Title: anat-1 (AANAT (Arylalkylamine N-AcetylTransferase) homolog), Caenorhabditis elegans

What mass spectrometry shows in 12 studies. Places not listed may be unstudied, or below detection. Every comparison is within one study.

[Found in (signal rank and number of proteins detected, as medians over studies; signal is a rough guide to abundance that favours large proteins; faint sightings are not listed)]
* whole animal  rank 1500 of 5000 (3 studies, 1400 to 2800)
* embryo  rank 950 of 1900 (1 study)
* whole body  rank 2500 of 5200 (2 studies, 1600 to 3400)
* whole organism  rank 2800 of 4500 (3 studies, 490 to 3000)
* young adult  rank 3600 of 5400 (1 study)

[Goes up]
* adult day 10 vs adult day 1 — single whole adult Caenorhabditis elegans worms — 1.9-fold (n=10)
* adult day 5 vs adult day 1 — single whole adult Caenorhabditis elegans worms — 1.5-fold (n=11)

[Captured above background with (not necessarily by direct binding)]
* SUTU-7::TurboID pull-down in maco-1 mutant vs SEC-61.B TurboID control — streptavidin pull-downs of biotinylated proteins from whole L4/young adult Caenorhabditis elegans MP3 strain — 2.7-fold (n=3)